TPI1 – Triosephosphate isomerase, Sus scrofa [Q29371]

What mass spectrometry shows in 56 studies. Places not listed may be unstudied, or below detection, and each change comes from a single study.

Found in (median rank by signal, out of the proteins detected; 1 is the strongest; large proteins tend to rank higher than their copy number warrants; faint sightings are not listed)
- cerebral cortex | no. 19 of 4600 (1 study)
- fermented sausage (Sus scrofa with Lactococcus lactis) | no. 14 of 1900 (1 study)
- peripheral blood mononuclear cells | no. 18 of 2800 (1 study)
- sperm | no. 16 of 1700 (1 study)
- right ventricle | no. 28 of 5000 (1 study)
- left ventricle | no. 28 of 5000 (1 study)
- caudate nucleus | no. 33 of 5100 (1 study)
- right atrium | no. 36 of 5200 (1 study)
- left atrium | no. 38 of 5200 (1 study)
- sperm | no. 23 of 1800 (1 study)
- skeletal muscle | no. 16 of 780 (1 study)
- pancreatic ductal organoids | no. 52 of 8300 (1 study)
- skeletal muscle | no. 25 of 1800 (4 studies, 10 to 39)
- heart left ventricle | no. 35 of 2400 (2 studies, 29 to 41)
- triceps brachii muscle | no. 22 of 950 (1 study)
- biceps femoris muscle | no. 22 of 910 (1 study)
- adenohypophysis | no. 41 of 2600 (1 study)
- skeletal muscle (upper arm) | no. 37 of 1600 (1 study)
- skeletal muscle (thigh) | no. 39 of 1700 (1 study)
- duodenum | no. 60 of 3500 (1 study)
- stomach pylorus | no. 56 of 3000 (1 study)
- distal colon | no. 58 of 3200 (1 study)
- lung | no. 78 of 4600 (1 study)
- muscle satellite cells | no. 62 of 2700 (1 study)
- lung | no. 90 of 4200 (2 studies, 70 to 110)
- airway leukocytes | no. 76 of 2400 (1 study)
- stomach fundus | no. 76 of 2400 (1 study)
- jejunum | no. 58 of 1300 (1 study)
- liver | no. 98 of 3700 (2 studies, 83 to 110)
- cecum | no. 96 of 3500 (1 study)
- jejunum (Sus scrofa domesticus with Porcine epidemic diarrhea virus) | no. 59 of 1300 (1 study)
- heart | no. 71 of 1700 (3 studies, 48 to 140)
- longissimus dorsi muscle | no. 130 of 5100 (1 study)
- proximal colon | no. 110 of 3500 (1 study)
- breast | no. 85 of 2200 (1 study)
- retina | no. 45 of 610 (3 studies, 16 to 51)
- artery | no. 84 of 2100 (1 study)
- jejunum | no. 110 of 3500 (1 study)
- pituitary gland | no. 150 of 6400 (1 study)
- endometrium | no. 140 of 5100 (1 study)
- ileum | no. 110 of 3300 (1 study)
- lung upper lobe | no. 110 of 2900 (1 study)
- lung lower lobe | no. 110 of 3200 (1 study)
- articular cartilage | no. 56 of 520 (1 study)
- kidney | no. 140 of 3300 (1 study)
- anterior pituitary cells | no. 200 of 6400 (1 study)
- IPEC-J2 cells | no. 140 of 2000 (1 study)
- cerebral cortex | no. 21 of 44 (1 study)
- pancreas | no. 260 of 6500 (2 studies, 230 to 300)
- liver | no. 130 of 1500 (1 study)
- IPEC-J2 cells (Sus scrofa with Salmonella enterica) | no. 150 of 2100 (1 study)
- oocytes | no. 160 of 1700 (1 study)
- granulosa cells | no. 270 of 3700 (2 studies, 160 to 380)
- cerebrospinal fluid | no. 140 of 740 (1 study)
- glomerulus | no. 240 of 1400 (1 study)
- blood plasma | no. 250 of 1000 (1 study)
- maxillary alveolar bone | no. 210 of 430 (1 study)
- mandibular alveolar bone | no. 230 of 400 (1 study)
- bladder urothelium | no. 270 of 490 (1 study)

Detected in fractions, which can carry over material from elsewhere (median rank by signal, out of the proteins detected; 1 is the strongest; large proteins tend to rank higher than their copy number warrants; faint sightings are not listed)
- kidney, cytosol | no. 58 of 1600 (1 study)
- artery, decellularized extracellular matrix | no. 88 of 2400 (1 study)
- seminal plasma, extracellular vesicles | no. 76 of 1500 (4 studies, 47 to 230)
- gastric parietal cells, stimulation-associated vesicles | no. 140 of 2400 (1 study)
- liver, cytosol | no. 110 of 1300 (1 study)
- gastric parietal cells, tubulovesicles | no. 180 of 2400 (1 study)
- wastewater, soluble fraction (Homo sapiens with Sus scrofa with Gallus gallus with Bos taurus with Rattus norvegicus with Mus musculus) | no. 97 of 620 (1 study)
- liver, microsomes | no. 240 of 1600 (1 study)

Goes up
- abdominal sepsis with early APRV vs sham laparotomy — blood plasma of female Yorkshire pigs depleted of abundant proteins, 36 h into the experiment — 1.7× (n=4)
- 6 months vs 0 months old, large-body Lijiang pigs — longissimus dorsi muscle of large-body Lijiang pigs — 12× (n=3)
- 6 months vs 0 months old, small-body Lijiang pigs — longissimus dorsi muscle of small-body Lijiang pigs — 7.5× (n=3)
- storage at -2 C for 25 days vs fresh — exudate from pork longissimus lumborum muscle, peptides below 10 kDa — 28× (n=3)
- storage at 4 C for 15 days vs fresh — exudate from pork longissimus lumborum muscle, peptides below 10 kDa — 10× (n=3)
- July vs December sampling — 0.2 µm-filtered soluble fraction of 24-h composite wastewater from the inlets of 10 wastewater treatment plants in Catalonia — 3.6× (n=10)

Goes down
- postnatal day 3 vs adult — liver microsomes of Göttingen minipigs — 1.7× (n=4)
- gestational day 108 vs adult — liver microsomes of Göttingen minipigs — 1.9× (n=4)
- DMD exon 52 deletion vs wild type, younger than 1 week — skeletal muscle of domestic pigs — 2.5× (n=4)
- DMD exon 52 deletion vs wild type, 4 months old — skeletal muscle of domestic pigs — 1.9× (n=4)
- Duchenne muscular dystrophy model (DMD exon 52 deletion) vs wild type — skeletal muscle (tibialis cranialis) of 3.5-month-old pigs — 2.5× (n=3)